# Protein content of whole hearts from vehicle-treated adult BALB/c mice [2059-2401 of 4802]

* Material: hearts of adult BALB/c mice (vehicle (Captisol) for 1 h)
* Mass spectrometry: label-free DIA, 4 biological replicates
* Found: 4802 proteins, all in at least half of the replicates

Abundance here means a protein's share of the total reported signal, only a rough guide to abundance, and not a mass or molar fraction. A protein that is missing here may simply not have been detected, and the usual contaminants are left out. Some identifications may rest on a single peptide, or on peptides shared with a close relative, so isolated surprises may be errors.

* Gm56451; 21 ppm
* Serping1; 21 ppm
* Mtif2; 21 ppm
* Higd1a; 21 ppm
* Rhog; 21 ppm
* Sugt1; 21 ppm
* Trappc13; 21 ppm, seen in 2 of 4
* Dock6; 21 ppm, seen in 2 of 4
* Alas1; 21 ppm
* Stt3a; 21 ppm, seen in 3 of 4
* Unc45a; 21 ppm
* Bnip1; 21 ppm
* Mrps14; 21 ppm
* Copa; 21 ppm
* Gfm2; 21 ppm, seen in 3 of 4
* Abat; 21 ppm
* Tubg1; 21 ppm, seen in 3 of 4
* Miga2; 21 ppm
* Tmem223; 21 ppm
* Syngr1; 21 ppm
* Ndrg4; 21 ppm, seen in 3 of 4
* Rpl29; 21 ppm
* Ppp1ca; 21 ppm
* Hmgcs2; 21 ppm
* Rpe; 21 ppm, seen in 3 of 4
* Glul; 21 ppm
* Sun1; 21 ppm, seen in 2 of 4
* Snrpd3; 21 ppm
* Sars1; 21 ppm
* Dpp3; 21 ppm
* Mef2d; 21 ppm
* Pik3c2b; 21 ppm, seen in 3 of 4
* Cmpk2; 21 ppm
* A0A0G2JEA5; 21 ppm
* Lnpk; 21 ppm
* Coa3; 21 ppm
* Stub1; 21 ppm, seen in 3 of 4
* Ddx19a; 21 ppm
* Esyt2; 21 ppm
* Nup155; 21 ppm
* Cdnf; 21 ppm
* Smpd4; 20 ppm, seen in 3 of 4
* Qki; 20 ppm
* Pdlim7; 20 ppm
* Pigs; 20 ppm
* Atxn2; 20 ppm
* Ruvbl2; 20 ppm
* Ttc7b; 20 ppm
* Pigt; 20 ppm, seen in 3 of 4
* Nploc4; 20 ppm
* Mrps27; 20 ppm
* Cul4b; 20 ppm, seen in 2 of 4
* Erp44; 20 ppm
* Sco2; 20 ppm
* Prob1; 20 ppm
* Gstt3; 20 ppm, seen in 3 of 4
* Tfg; 20 ppm
* Nup210; 20 ppm
* Sec61b; 20 ppm
* Exoc4; 20 ppm, seen in 3 of 4
* Tubb6; 20 ppm
* Wdr44; 20 ppm, seen in 3 of 4
* Pgrmc2; 20 ppm
* Src; 20 ppm
* Hdhd5; 20 ppm
* Myl7; 20 ppm
* Cmas; 20 ppm
* Cpb2; 20 ppm, seen in 2 of 4
* Mrpl21; 20 ppm
* Tars1; 20 ppm
* Icam2; 20 ppm
* Dnajc19; 20 ppm
* Ptpa; 20 ppm
* Twf1; 20 ppm
* Ehbp1l1; 20 ppm
* Gsr; 20 ppm
* Emilin2; 20 ppm, seen in 3 of 4
* Fastkd5; 20 ppm
* Ccdc51; 20 ppm
* Ca3; 20 ppm, seen in 3 of 4
* Eif2a; 20 ppm
* Chmp4b; 20 ppm
* Fdx1; 20 ppm
* Ivns1abp; 20 ppm
* Atp6v1e1; 20 ppm
* Asl; 20 ppm
* As3mt; 20 ppm
* Rpl32; 20 ppm
* Abcd3; 20 ppm
* Kank2; 20 ppm
* Slc25a10; 19 ppm
* Plcb4; 19 ppm
* Gna11; 19 ppm
* Samhd1; 19 ppm
* Ndufb2; 19 ppm
* Eif2b1; 19 ppm
* Hnrnpa0; 19 ppm
* Abcc1; 19 ppm
* Mrps23; 19 ppm
* Hint3; 19 ppm
* Tefm; 19 ppm
* S100a16; 19 ppm
* Abhd1; 19 ppm
* Cnn3; 19 ppm
* Rmnd1; 19 ppm
* Mrpl24; 19 ppm
* Etf1; 19 ppm
* Arhgef1; 19 ppm
* Mrpl9; 19 ppm
* Niban2; 19 ppm
* Qrsl1; 19 ppm
* Appl1; 19 ppm
* Jpt1; 19 ppm
* Cd200; 19 ppm
* Galk1; 19 ppm
* Rps6ka3; 19 ppm, seen in 3 of 4
* Dhx9; 19 ppm
* Cyp2d22; 19 ppm
* Tamm41; 19 ppm
* Ppm1k; 19 ppm
* Ttll12; 19 ppm
* Grb14; 19 ppm, seen in 3 of 4
* Gapdhrt2; 19 ppm, seen in 3 of 4
* Lsm3; 19 ppm
* Akr1c13; 19 ppm, seen in 2 of 4
* Triobp; 19 ppm
* Mrc1; 19 ppm, seen in 2 of 4
* Mycbp; 19 ppm
* Entpd1; 19 ppm
* Atxn10; 19 ppm
* Lsm1; 19 ppm, seen in 3 of 4
* Atg7; 19 ppm, seen in 3 of 4
* Atp6v1h; 19 ppm
* Eng; 19 ppm
* Nbeal1; 19 ppm, seen in 3 of 4
* Snrpg; 19 ppm
* Sec24a; 19 ppm
* Pdlim3; 19 ppm
* Vps25; 19 ppm
* Lias; 19 ppm
* Ndufaf5; 19 ppm
* Tor1aip1; 19 ppm
* Echdc1; 19 ppm
* Dhodh; 19 ppm
* Sars2; 19 ppm
* Q8C6Y2 Amino acid permease/ SLC12A domain-containing protein; 19 ppm
* Plpp7; 19 ppm, seen in 3 of 4
* Gbp2; 19 ppm
* Insr; 19 ppm
* Ncbp1; 19 ppm, seen in 2 of 4
* Maip1; 19 ppm
* Tpp2; 19 ppm
* Smpd2; 19 ppm
* Fxr2; 18 ppm
* Fhod3; 18 ppm
* Smarca4; 18 ppm, seen in 3 of 4
* Pdap1; 18 ppm
* Trim55; 18 ppm
* Ddx46; 18 ppm
* Mcam; 18 ppm
* Sgta; 18 ppm
* Prpf31; 18 ppm
* Ppp1r14c; 18 ppm
* Mars1; 18 ppm
* Tmed5; 18 ppm
* Prkg1; 18 ppm
* Itpkb; 18 ppm, seen in 3 of 4
* Hebp1; 18 ppm
* Cdv3; 18 ppm
* Caprin1; 18 ppm
* Sfrp1; 18 ppm, seen in 2 of 4
* Ttc19; 18 ppm
* Snap23; 18 ppm
* Eipr1; 18 ppm, seen in 3 of 4
* Mrpl32; 18 ppm
* Rars2; 18 ppm
* Tm9sf3; 18 ppm
* Api5; 18 ppm
* Mkrn2; 18 ppm, seen in 3 of 4
* Pitpnm2; 18 ppm
* Prkaa1; 18 ppm, seen in 2 of 4
* Rbm38; 18 ppm
* Egln1; 18 ppm
* Bnip2; 18 ppm
* Caskin2; 18 ppm, seen in 3 of 4
* Usp28; 18 ppm
* Nefm; 18 ppm, seen in 2 of 4
* Mrc2; 18 ppm, seen in 3 of 4
* Trappc11; 18 ppm, seen in 3 of 4
* Cul3; 18 ppm
* Abcf3; 18 ppm, seen in 2 of 4
* Prkacb; 18 ppm
* Mrps35; 18 ppm
* Farsa; 18 ppm
* Mtm1; 18 ppm
* Tbl2; 18 ppm
* Mlf2; 18 ppm
* Cpeb3; 18 ppm
* Hexa; 18 ppm
* Tm9sf4; 18 ppm
* Prmt5; 18 ppm
* Ufd1; 18 ppm
* Abcf1; 18 ppm
* Yars1; 18 ppm
* Ankh; 18 ppm
* Rab31; 18 ppm, seen in 3 of 4
* Copg1; 18 ppm
* Pea15; 18 ppm
* Emc8; 18 ppm
* Cstb; 18 ppm
* Pts; 18 ppm
* F7CVJ5; 18 ppm
* Stk24; 17 ppm, seen in 2 of 4
* Akap13; 17 ppm, seen in 3 of 4
* Psmb7; 17 ppm
* Prkab1; 17 ppm
* Gna12; 17 ppm, seen in 3 of 4
* Nudcd3; 17 ppm
* Stag1; 17 ppm, seen in 2 of 4
* Ptrh2; 17 ppm
* Syp; 17 ppm
* Cacna1c; 17 ppm
* Pxdn; 17 ppm
* Ppm1a; 17 ppm
* Arf2; 17 ppm
* Eif4e; 17 ppm
* Tesc; 17 ppm
* Steap3; 17 ppm, seen in 3 of 4
* Khsrp; 17 ppm
* Lzic; 17 ppm
* Fam98a; 17 ppm
* Nup54; 17 ppm, seen in 3 of 4
* Sarnp; 17 ppm
* Trim28; 17 ppm
* Pcyt1a; 17 ppm
* Sco1; 17 ppm
* Gpsm1; 17 ppm
* Naa35; 17 ppm, seen in 3 of 4
* Mcf2l; 17 ppm, seen in 2 of 4
* Exosc4; 17 ppm
* Rnps1; 17 ppm
* Apoc3; 17 ppm
* Txndc5; 17 ppm
* Timm17b; 17 ppm
* Asb2; 17 ppm
* Emc2; 17 ppm
* Trip11; 17 ppm, seen in 2 of 4
* Cops5; 17 ppm
* Lcmt1; 17 ppm
* Rala; 17 ppm
* Mcts1; 17 ppm
* Tars2; 17 ppm
* Scap; 17 ppm
* Stx12; 17 ppm
* Dkc1; 17 ppm, seen in 2 of 4
* Cxadr; 17 ppm
* Fsd2; 17 ppm
* Trmt1l; 17 ppm, seen in 2 of 4
* Osbpl1a; 17 ppm
* Tppp; 17 ppm
* Eif3h; 17 ppm, seen in 3 of 4
* Smarcd3; 17 ppm
* Bnip3; 17 ppm
* Erh; 17 ppm
* Tns2; 17 ppm
* Cops6; 17 ppm
* Mul1; 17 ppm
* Ahcyl1; 17 ppm
* Mocs3; 17 ppm
* Camk2a; 17 ppm
* Podxl; 17 ppm
* Scamp1; 16 ppm
* Ankrd1; 16 ppm
* Spag7; 16 ppm
* Rock1; 16 ppm, seen in 2 of 4
* Myh1; 16 ppm
* Scyl1; 16 ppm
* Mff; 16 ppm
* Rnmt; 16 ppm
* mt-Nd3; 16 ppm
* Rmdn3; 16 ppm, seen in 3 of 4
* Dync1li2; 16 ppm
* Pank4; 16 ppm
* F2; 16 ppm, seen in 3 of 4
* Rps28; 16 ppm
* Tmem43; 16 ppm
* Arhgef7; 16 ppm
* Pigk; 16 ppm
* Ryr1; 16 ppm
* Uba3; 16 ppm
* Dek; 16 ppm
* Ilf2; 16 ppm
* Hsbp1; 16 ppm
* Clta; 16 ppm
* Puf60; 16 ppm
* Cpn2; 16 ppm
* Zfyve19; 16 ppm, seen in 3 of 4
* Alyref; 16 ppm
* Fnbp1; 16 ppm, seen in 3 of 4
* Nptn; 16 ppm
* Tiprl; 16 ppm
* Stat1; 16 ppm
* Mrpl2; 16 ppm
* Igbp1; 16 ppm
* Fbxo22; 16 ppm
* Ada; 16 ppm
* Tmem167a; 16 ppm
* Fam241b; 16 ppm, seen in 2 of 4
* Cpt1a; 16 ppm
* Snx9; 16 ppm
* Hspa12a; 16 ppm
* Chordc1; 16 ppm
* Gltp; 16 ppm
* Abhd18; 16 ppm
* Ubxn6; 16 ppm, seen in 3 of 4
* Rnls; 16 ppm
* Ppp2r3a; 16 ppm
* Klhl40; 16 ppm
* Stt3b; 16 ppm
* Rbm3; 16 ppm
* G3bp2; 16 ppm
* Ubac1; 16 ppm
* Abcc10; 16 ppm
* Sardh; 16 ppm, seen in 3 of 4
* Adrm1; 16 ppm
* Dcaf7; 16 ppm, seen in 3 of 4
* Isca1; 16 ppm
* Wdr82; 16 ppm, seen in 3 of 4
* Lmo7; 16 ppm
* Cars1; 16 ppm
* Adi1; 16 ppm
* Nrp1; 16 ppm
* Nars1; 16 ppm
* Dut; 16 ppm
* Rab9a; 16 ppm
* Itgb1bp2; 16 ppm
* Asap2; 16 ppm
* Ufsp2; 16 ppm, seen in 2 of 4
* Smad4; 16 ppm
* Cul1; 16 ppm, seen in 3 of 4
* Nt5c3b; 16 ppm
* Hnrnph3; 16 ppm
* Gdpd1; 16 ppm